# GLYMA_20G249300, Peptidyl-prolyl cis-trans isomerase in Glycine max [I1NJE9]

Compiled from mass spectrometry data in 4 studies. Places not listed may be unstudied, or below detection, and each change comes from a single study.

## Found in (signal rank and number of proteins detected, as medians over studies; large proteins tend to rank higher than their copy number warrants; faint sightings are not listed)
  leaf; no. 190 of 1800 (3 studies, 180 to 290)
  leaf (Glycine max with Tetranychus urticae); no. 270 of 840 (1 study)
  radicle; no. 560 of 3100 (1 study)